== Ubiquitin like modifier activating enzyme 6 (UBA6) in Chlorocebus sabaeus [A0A0D9QYU0] ==

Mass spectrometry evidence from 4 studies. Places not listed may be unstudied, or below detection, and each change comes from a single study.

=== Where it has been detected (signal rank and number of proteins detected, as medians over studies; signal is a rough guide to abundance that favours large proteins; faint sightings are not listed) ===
- COS-7 cells — rank 1100 of 7900 (1 study)
- Vero E6 cells — rank 1200 of 5100 (2 studies, 310 to 2000)
- Vero E6 cells (Chlorocebus sabaeus with Severe acute respiratory syndrome coronavirus 2) — rank 2200 of 4400 (3 studies, 300 to 2200)